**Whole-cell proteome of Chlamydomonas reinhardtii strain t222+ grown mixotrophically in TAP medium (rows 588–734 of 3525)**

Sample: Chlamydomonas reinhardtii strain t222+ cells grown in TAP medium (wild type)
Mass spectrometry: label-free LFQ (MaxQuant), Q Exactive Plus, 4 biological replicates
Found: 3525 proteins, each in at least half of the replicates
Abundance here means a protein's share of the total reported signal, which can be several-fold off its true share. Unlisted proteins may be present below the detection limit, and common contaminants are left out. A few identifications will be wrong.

PUS21 – TruB family RNA pseudouridine synthase___(1 of 1) K11131 - H/ACA ribonucleoprotein complex subunit 4 (DKC1, NOLA4, CBF5) [250 ppm]
BCX1 – Acetyl-CoA carboxylase beta-carboxyltransferase subunit___(1 of 1) K01963 - acetyl-CoA carboxylase carboxyl transferase subunit beta (accD) [250 ppm]
CRB3 – RNA-binding protein C3, CELF family, subunit of CHLAMY1___(1 of 2) K13207 - CUG-BP- and ETR3-like factor (CUGBP, BRUNOL, CELF) [250 ppm]
MDY2 – NAD-dependent malate dehydrogenase___(1 of 1) PTHR11540:SF27 - MALATE DEHYDROGENASE, GLYOXYSOMAL-RELATED [250 ppm]
CAG3 – Gamma carbonic anhydrase___(1 of 1) PTHR13061:SF11 - GAMMA CARBONIC ANHYDRASE 1, MITOCHONDRIAL-RELATED [250 ppm]
PHB1 – Prohibitin___(1 of 1) K17081 - prohibitin 2 (PHB2) [250 ppm]
CPN10 – Chaperonin 10___(1 of 4) K04078 - chaperonin GroES (groES, HSPE1) [250 ppm]
rpoC2 – DNA-directed RNA polymerase subunit beta'' [240 ppm]
CHLRE_16g687350v5 – Acyl-CoA oxidase/dehydrogenase___(1 of 1) PTHR10909:SF11 - ACYL-COENZYME A OXIDASE-LIKE PROTEIN [240 ppm]
DHC1B – Cytoplasmic Dynein 1b Heavy Chain___(1 of 1) K10414 - dynein heavy chain 2, cytosolic (DYNC2H, DNCH2) [240 ppm]
CHLRE_16g677450v5 – (1 of 2) 5.1.3.15 - Glucose-6-phosphate 1-epimerase [240 ppm]
rpl16 – Large ribosomal subunit protein uL16c [240 ppm]
NUO6 – NADH:ubiquinone oxidoreductase 51 kDa subunit___(1 of 1) K03942 - NADH dehydrogenase (ubiquinone) flavoprotein 1 (NDUFV1) [240 ppm]
SAR1 – Sar-type small GTPase___(1 of 1) K07953 - GTP-binding protein SAR1 (SAR1) [240 ppm]
CHLRE_17g734548v5 – Pyruvate phosphate dikinase___(1 of 1) 2.7.11.32//2.7.9.1 [240 ppm]
CHLRE_06g255100v5 – //unknown protein// [240 ppm]
CHLRE_10g428750v5 – (1 of 1) K14792 - rRNA biogenesis protein RRP5 (RRP5, PDCD11) [240 ppm]
CHLRE_09g402775v5 – (1 of 1) PF02656//PF03105//PF09359 - Domain of unknown function (DUF202) (DUF202) // SPX domain (SPX) // VTC domain (VTC) [240 ppm]
SRS7 – Serine/arginine-rich pre-mRNA splicing factor___(1 of 2) K12890 - splicing factor, arginine/serine-rich 1/9 (SFRS1_9) [240 ppm]
YPTC1 – GTP-binding protein YPTC1 [240 ppm]
EFG8 – Translation elongation factor Tu family protein___(1 of 1) K02358 - elongation factor Tu (tuf, TUFM) [240 ppm]
CHLRE_03g146527v5 – glutamate-5-semialdehyde dehydrogenase [240 ppm]
GMP1 – GDP-mannose phosphorylase___(1 of 1) 2.7.7.22 - Mannose-1-phosphate guanylyltransferase (GDP) / GDP-mannose pyrophosphorylase [240 ppm]
CPLD48 – Conserved in the Plant Lineage and Diatoms___(1 of 3) PF07386 - Protein of unknown function (DUF1499) (DUF1499) [230 ppm]
PHC1 – Pherophorin-chlamydomonas homolog 1___(1 of 70) PF12499 - Pherophorin (DUF3707) [230 ppm]
CHLRE_07g356600v5 – (1 of 1) PTHR13096 - MINA53 MYC INDUCED NUCLEAR ANTIGEN [230 ppm]
RPL38 – Ribosomal protein L38___(1 of 1) K02923 - large subunit ribosomal protein L38e (RP-L38e, RPL38) [230 ppm]
RPI1 – Ribose-5-phosphate isomerase___(1 of 1) PTHR11934:SF7 - RIBOSE-5-PHOSPHATE ISOMERASE 1-RELATED [230 ppm]
PURM – Aminoimidazole Ribonucleotide synthetase___(1 of 1) 6.3.3.1 - Phosphoribosylformylglycinamidine cyclo-ligase / Phosphoribosylaminoimidazole synthetase [230 ppm]
HOP – HSP70-HSP90 organizing protein___(1 of 1) K09553 - stress-induced-phosphoprotein 1 (STIP1) [230 ppm]
ATPVD2 – Vacuolar ATP synthase subunit D___(1 of 1) K02149 - V-type H+-transporting ATPase subunit D (ATPeV1D, ATP6M) [230 ppm]
PDX1 – Pyridoxin biosynthesis protein___(1 of 1) K06215 - pyridoxal 5-phosphate synthase pdxS subunit (pdxS, pdx1) [230 ppm]
CHLRE_17g744147v5 – (1 of 1) K12854 - pre-mRNA-splicing helicase BRR2 (SNRNP200, BRR2) [230 ppm]
CCT4 – T-complex protein 1, delta subunit___(1 of 1) K09496 - T-complex protein 1 subunit delta (CCT4) [230 ppm]
CHLRE_06g300550v5 – (1 of 14) PF02493 - MORN repeat (MORN) [230 ppm]
PDH2 – Pyruvate dehydrogenase E1 beta subunit___(1 of 1) PTHR11624:SF76 - PYRUVATE DEHYDROGENASE E1 COMPONENT SUBUNIT BETA-2, CHLOROPLASTIC-RELATED [230 ppm]
CHLRE_07g335400v5 – (1 of 1) PTHR19211//PTHR19211:SF7 - ATP-BINDING TRANSPORT PROTEIN-RELATED // ABC TRANSPORTER-RELATED PROTEIN [230 ppm]
FBA1 – Fructose-1,6-bisphosphate aldolase___(1 of 1) PTHR11627//PTHR11627:SF6 - FRUCTOSE-BISPHOSPHATE ALDOLASE // SUBFAMILY NOT NAMED [230 ppm]
CHLRE_12g546050v5 – 1-deoxy-D-xylulose-5-phosphate reductoisomerase [230 ppm]
atpI – ATP synthase subunit a, chloroplastic [230 ppm]
PHB2 – Prohibitin___(1 of 1) K17080 - prohibitin 1 (PHB1) [230 ppm]
CHLRE_01g015600v5 – (1 of 1) PTHR23346//PTHR23346:SF7 - TRANSLATIONAL ACTIVATOR GCN1-RELATED // TRANSLATIONAL ACTIVATOR GCN1 [230 ppm]
LCI19 – Gamma hydroxybutyrate dehydrogenase___(1 of 2) 1.1.1.26 - Glyoxylate reductase / NADH-dependent glyoxylate reductase [230 ppm]
ASA6 – Mitochondrial F1F0 ATP synthase associated protein 6 [230 ppm]
THO2 – Oligoendopeptidase___(1 of 1) 3.4.24.16 - Neurolysin / Neurotensin endopeptidase [230 ppm]
CHLRE_10g423300v5 – (1 of 1) 3.4.22.40 - Bleomycin hydrolase / Aminopeptidase C (Lactococcus lactis) [230 ppm]
PDH1 – Pyruvate dehydrogenase E1 beta subunit___(1 of 2) K00162 - pyruvate dehydrogenase E1 component beta subunit (PDHB, pdhB) [230 ppm]
CAG2 – Gamma carbonic anhydrase___(1 of 1) PTHR13061//PTHR13061:SF0 - DYNACTIN SUBUNIT P25 // GAMMA CARBONIC ANHYDRASE-LIKE 1, MITOCHONDRIAL-RELATED [220 ppm]
CHLRE_10g439850v5 – (1 of 1) PTHR10766//PTHR10766:SF37 - TRANSMEMBRANE 9 SUPERFAMILY PROTEIN // ENDOMEMBRANE PROTEIN 70 FAMILY PROTEIN [220 ppm]
RLI1 – Fe-S ABC transporter___(1 of 1) K06174 - ATP-binding cassette, sub-family E, member 1 (ABCE1) [220 ppm]
CHLRE_06g273000v5 – Protein Kinase C Binding Protein___(1 of 1) K02503 - histidine triad (HIT) family protein (HINT1, hinT, hit) [220 ppm]
CYN19-3 – Cyclophilin___(1 of 1) K09565 - peptidyl-prolyl isomerase F (cyclophilin D) (PPIF) [220 ppm]
CHLRE_06g300700v5 – Flavin reductase___(1 of 1) PTHR15020//PTHR15020:SF25 - FLAVIN REDUCTASE-RELATED // SUBFAMILY NOT NAMED [220 ppm]
CHLRE_03g177500v5 – (1 of 2) K17279 - receptor expression-enhancing protein 5/6 (REEP5_6) [220 ppm]
EIF4E – Eukaryotic translation initiation factor 4E___(1 of 1) K03259 - translation initiation factor 4E (EIF4E) [220 ppm]
CHLRE_03g144967v5 – (1 of 1) K17681 - ATPase family AAA domain-containing protein 3A/B (ATAD3A_B) [220 ppm]
EIF4G1 – Eukaryotic translation initiation factor 4, gamma subunit___(1 of 2) K03260 - translation initiation factor 4G (EIF4G) [220 ppm]
NUO9 – NADH:ubiquinone oxidoreductase ND9 subunit___(1 of 1) K03936 - NADH dehydrogenase (ubiquinone) Fe-S protein 3 (NDUFS3) [220 ppm]
CHLRE_17g722750v5 – //unknown protein// [220 ppm]
CHLRE_04g213250v5 – (1 of 4) 3.4.11.14 - Cytosol alanyl aminopeptidase / Soluble alanyl aminopeptidase [220 ppm]
CHLRE_06g263300v5 – (1 of 2) PTHR12652 - PEROXISOMAL BIOGENESIS FACTOR 11 [220 ppm]
RPL31 – Cytosolic 80S ribosomal protein L31___(1 of 1) K02910 - large subunit ribosomal protein L31e (RP-L31e, RPL31) [220 ppm]
FDH2 [210 ppm]
CHLRE_07g316000v5 – Similar to Nuclear Transport Factor 2___(1 of 1) PTHR12612 - NUCLEAR TRANSPORT FACTOR 2 [210 ppm]
CHLRE_01g007700v5 – (1 of 1) 3.4.11.1//3.4.11.5 - Leucyl aminopeptidase / Peptidase S // Prolyl aminopeptidase / Proline iminopeptidase [210 ppm]
CHLRE_03g199535v5 – low molecular mass early light-induced protein___(1 of 5) PTHR14154//PTHR14154:SF14 - UPF0041 BRAIN PROTEIN 44-RELATED // SUBFAMILY NOT NAMED [210 ppm]
GSK3 – Glycogen Synthase Kinase 3___(1 of 1) K03083 - glycogen synthase kinase 3 beta (GSK3B) [210 ppm]
ATPVC – Vacuolar ATP synthase subunit C___(1 of 1) K02148 - V-type H+-transporting ATPase subunit C (ATPeV1C, ATP6C) [210 ppm]
MMP1 – Matrix metalloproteinase, gamete lytic enzyme (G-lysin)___(1 of 37) 3.4.24.38 - Gametolysin / Lysin [210 ppm]
TRXH – Thioredoxin H-type [210 ppm]
SPS1 – Spermine synthase___(1 of 1) K18787 - thermospermine synthase (ACL5) [210 ppm]
CHLRE_09g389430v5 – (1 of 1) PTHR11538:SF40 - PHENYLALANINE--TRNA LIGASE ALPHA SUBUNIT [210 ppm]
CHLRE_03g177053v5 – TATA-binding protein interacting (TIP20) domain-containing protein [210 ppm]
COX5C – Mitochondrial cytochrome c oxidase 11 kD subunit [210 ppm]
CYC1 – Ubiquinol:cytochrome c oxidoreductase cytochrome c1___(1 of 1) K00413 - ubiquinol-cytochrome c reductase cytochrome c1 subunit (CYC1, CYT1, petC) [210 ppm]
EIF3F – Eukaryotic translation initiation factor 3, subunit F___(1 of 1) K03249 - translation initiation factor 3 subunit F (EIF3F) [210 ppm]
TSM1 [210 ppm]
CHLRE_09g406600v5 – //unknown protein// [210 ppm]
ATPVD1 – Vacuolar ATP synthase subunit D___(1 of 1) K02146 - V-type H+-transporting ATPase subunit d (ATPeV0D, ATP6D) [210 ppm]
PRMT2 [210 ppm]
RHM1 [210 ppm]
CLPP4 – active subunit of the chloroplast ClpP complex___(1 of 3) PTHR10381//PTHR10381:SF24 - ATP-DEPENDENT CLP PROTEASE PROTEOLYTIC SUBUNIT // SUBFAMILY NOT NAMED [210 ppm]
GGH2 – Gamma-glutamyl hydrolase___(1 of 2) 3.4.19.9 - Gamma-glutamyl hydrolase / Pteroyl-poly-alpha-glutamate hydrolase [210 ppm]
TRX14 – EF-Hand domain-containing thioredoxin___(1 of 1) PTHR10891//PTHR10891:SF569 - EF-HAND CALCIUM-BINDING DOMAIN CONTAINING PROTEIN // SUBFAMILY NOT NAMED [210 ppm]
CHLRE_12g508150v5 – SNF2-related DNA/RNA helicase___(1 of 1) PTHR10799:SF691 - MYB DOMAIN-CONTAINING PROTEIN-RELATED [210 ppm]
ANS1 – Anthranilate synthase, alpha subunit___(1 of 1) 2.1.1.148//4.1.3.27 [200 ppm]
DHC13 – Outer Arm Dynein Heavy Chain alpha___(1 of 2) PTHR10676//PTHR10676:SF36 - DYNEIN HEAVY CHAIN FAMILY PROTEIN // SUBFAMILY NOT NAMED [200 ppm]
CHLRE_13g573250v5 – (1 of 7) 2.8.1.1 - Thiosulfate sulfurtransferase / Thiosulfate thiotransferase [200 ppm]
HTB29 – Histone H2B.3 [200 ppm]
CHLRE_18g749497v5 – (1 of 1) K01945 - phosphoribosylamine--glycine ligase (purD) [200 ppm]
CHLRE_10g461250v5 – (1 of 1) K06027 - vesicle-fusing ATPase (NSF) [200 ppm]
FAP4 – Flagellar Associated Protein 4___(1 of 1) PTHR11909//PTHR11909:SF154 - CASEIN KINASE-RELATED // PROTEIN KINASE FAMILY PROTEIN [200 ppm]
CHLRE_15g635650v5 – (1 of 12) PF02037 - SAP domain (SAP) [200 ppm]
NUOB22 – NADH:ubiquinone oxidoreductase 14 kDa subunit___(1 of 1) K03965 - NADH dehydrogenase (ubiquinone) 1 beta subcomplex subunit 9 (NDUFB9) [200 ppm]
CPLD20 – Conserved in the Plant Lineage and Diatoms___(1 of 2) PF07082 - Protein of unknown function (DUF1350) (DUF1350) [200 ppm]
MIA40 – mitochondrial intermembrane space protein involved in protein import.___(1 of 1) K17046 - protein DEK (DEK) [200 ppm]
BCC1 – Acetyl-CoA biotin carboxyl carrier___(1 of 1) K02160 - acetyl-CoA carboxylase biotin carboxyl carrier protein (accB, bccP) [200 ppm]
LHCSR3.1 – Stress-related chlorophyll a/b binding protein 2___(1 of 3) K08907 - light-harvesting complex I chlorophyll a/b binding protein 1 (LHCA1) [200 ppm]
FAP19 – Flagellar Associated Protein 19___(1 of 1) PTHR24353:SF32 - PROTEIN PKG-2, ISOFORM C [200 ppm]
EIF5B3 – Eukaryotic translation initiation factor 2, beta subunit___(1 of 1) K03238 - translation initiation factor 2 subunit 2 (EIF2S2) [200 ppm]
PFK2 – Phosphofructokinase___(1 of 3) K00850 - 6-phosphofructokinase 1 (pfkA, PFK) [200 ppm]
CHLRE_03g199647v5 – Eukaryotic translation initiation factor 4A3___(1 of 1) K13025 - ATP-dependent RNA helicase (EIF4A3, FAL1) [200 ppm]
PRP8 – Splicing factor, component of the U5 snRNP and of the spliceosome___(1 of 1) K12856 - pre-mRNA-processing factor 8 (PRPF8, PRP8) [200 ppm]
PYK4 – Pyruvate kinase___(1 of 2) PTHR11817//PTHR11817:SF3 - PYRUVATE KINASE // PYRUVATE KINASE [200 ppm]
PYK1 – Pyruvate kinase___(1 of 1) PTHR11817//PTHR11817:SF5 - PYRUVATE KINASE // PYRUVATE KINASE-RELATED [200 ppm]
PMA3 – P-type ATPase/cation transporter, plasma membrane___(1 of 3) K01535 - H+-transporting ATPase (E3.6.3.6) [200 ppm]
ZYS4 – Zygote-specific protein___(1 of 2) PF00397//PF12796 - WW domain (WW) // Ankyrin repeats (3 copies) (Ank_2) [200 ppm]
RPT4 – 26S proteasome regulatory subunit___(1 of 1) K03064 - 26S proteasome regulatory subunit T4 (PSMC6, RPT4) [200 ppm]
clpP – ATP-dependent Clp protease proteolytic subunit [200 ppm]
EFG5 – U5 small nuclear ribonucleoprotein protein___(1 of 1) K12852 - 116 kDa U5 small nuclear ribonucleoprotein component (EFTUD2) [200 ppm]
TSF1 – Phenylalanyl-tRNA synthetase___(1 of 1) K01890 - phenylalanyl-tRNA synthetase beta chain (FARSB, pheT) [190 ppm]
GTR22 – Glycosyltransferase___(1 of 1) K12666 - oligosaccharyltransferase complex subunit alpha (ribophorin I) (OST1, RPN1) [190 ppm]
CHLRE_16g688050v5 – (1 of 1) PTHR32091//PTHR32091:SF0 - FAMILY NOT NAMED // EUKARYOTIC INITIATION FACTOR 4B-RELATED [190 ppm]
NFS1 – Cysteine desulfurase___(1 of 1) PTHR11601:SF34 - CYSTEINE DESULFURASE, MITOCHONDRIAL [190 ppm]
CHLRE_01g054850v5 – //unknown protein// [190 ppm]
PDI4 – Protein disulfide isomerase___(1 of 1) PTHR18929:SF38 - PROTEIN DISULFIDE-ISOMERASE A6 [190 ppm]
BCC2 – Acetyl-CoA biotin carboxyl carrier___(1 of 12) PF00364 - Biotin-requiring enzyme (Biotin_lipoyl) [190 ppm]
TSF2 – Phenylalanyl-tRNA synthetase___(1 of 1) PTHR11538//PTHR11538:SF41 - PHENYLALANYL-TRNA SYNTHETASE // PHENYLALANINE--TRNA LIGASE, MITOCHONDRIAL [190 ppm]
CHLRE_05g234638v5 – (1 of 1) 2.4.2.14 - Amidophosphoribosyltransferase / Phosphoribosyldiphosphate 5-amidotransferase [190 ppm]
CHLRE_03g156050v5 – (1 of 2) K02838 - ribosome recycling factor (frr, MRRF, RRF) [190 ppm]
EIF2A – Eukaryotic translation initiation factor 2 subunit 1, eIF2-alpha subunit___(1 of 1) K03237 - translation initiation factor 2 subunit 1 (EIF2S1) [190 ppm]
CDPK9 – Calcium/calmodulin-dependent protein kinase___(1 of 6) PTHR24349:SF23 - MAP KINASE-ACTIVATED PROTEIN KINASE 5 [190 ppm]
UOX1 – Urate oxidase II___(1 of 1) K00365 - urate oxidase (uaZ) [190 ppm]
YPTC6 – Ras-related protein YPTC6 [190 ppm]
LEU1S – Isopropylmalate dehydratase, small subunit___(1 of 1) K01704 - 3-isopropylmalate/(R)-2-methylmalate dehydratase small subunit (leuD) [190 ppm]
TST2 – Threonyl-tRNA synthetase___(1 of 1) PTHR11451//PTHR11451:SF32 - TRNA SYNTHETASE-RELATED // THREONYL-TRNA SYNTHETASE / THREONINE--TRNA LIGASE-RELATED [190 ppm]
CHLRE_16g665364v5 – (1 of 1) K17530 - doublecortin-like kinase 3 [190 ppm]
COX13 – Mitochondrial cytochrome c oxidase 12 kDa subunit [190 ppm]
PRPS6 – Chloroplast Ribosomal Protein S6___(1 of 1) PTHR21011:SF1 - 28S RIBOSOMAL PROTEIN S6, MITOCHONDRIAL [190 ppm]
CHLRE_05g242350v5 – P-type Ca(2+) transporter [190 ppm]
CHLRE_17g742200v5 – (1 of 1) PTHR22870//PTHR22870:SF220 - REGULATOR OF CHROMOSOME CONDENSATION // RCC1 AND BTB DOMAIN-CONTAINING PROTEIN 2 [190 ppm]
ANR1 – Anaerobiosis-Related protein 1 [180 ppm]
CHLRE_01g005050v5 – (1 of 4) K06816 - golgi apparatus protein 1 (GLG1, ESL1) [180 ppm]
RIP1 [180 ppm]
IFT172 – Intraflagellar transport protein 172 [180 ppm]
GDH2 – Glutamate dehydrogenase___(1 of 2) 1.4.1.3 [180 ppm]
THO3 – Oligoendopeptidase___(1 of 1) 3.4.24.70 - Oligopeptidase A [180 ppm]
PCR1 – Pyrroline-5-carboxylate reductase___(1 of 1) 1.5.1.2 - Pyrroline-5-carboxylate reductase / P5CR [180 ppm]
HIS1 – N-5-phosphoribosyl-ATP transferase___(1 of 1) 2.4.2.17 - ATP phosphoribosyltransferase / Phosphoribosyl-ATP pyrophosphorylase [180 ppm]
CLPR1 – inactive subunit of chloroplast ClpP complex___(1 of 2) PTHR10381//PTHR10381:SF18 - ATP-DEPENDENT CLP PROTEASE PROTEOLYTIC SUBUNIT // SUBFAMILY NOT NAMED [180 ppm]
NUO5 – NADH:ubiquinone oxidoreductase 24 kDa subunit___(1 of 1) K03943 - NADH dehydrogenase (ubiquinone) flavoprotein 2 (NDUFV2) [180 ppm]
COX2A – Mitochondrial cytochrome c oxidase subunit II, protein IIa of split subunit___(1 of 2) PTHR22888:SF9 - CYTOCHROME C OXIDASE SUBUNIT 2 [180 ppm]
CHLRE_12g483600v5 – (1 of 1) PTHR24198//PTHR24198:SF93 - ANKYRIN REPEAT AND PROTEIN KINASE DOMAIN-CONTAINING PROTEIN // SUBFAMILY NOT NAMED [180 ppm]
CHLRE_03g182050v5 – (1 of 2) PTHR24096:SF221 - PROTEIN ACS-13, ISOFORM C [180 ppm]
CAH3 – Carbonic anhydrase 3___(1 of 1) PTHR18952:SF86 - CARBONIC ANHYDRASE-LIKE PROTEIN 1-RELATED [180 ppm]
CHLRE_16g692901v5 – (1 of 3) PTHR13748//PTHR13748:SF43 - COBW-RELATED // SUBFAMILY NOT NAMED [180 ppm]
THI1 – Thiamine thiazole synthase, chloroplastic [180 ppm]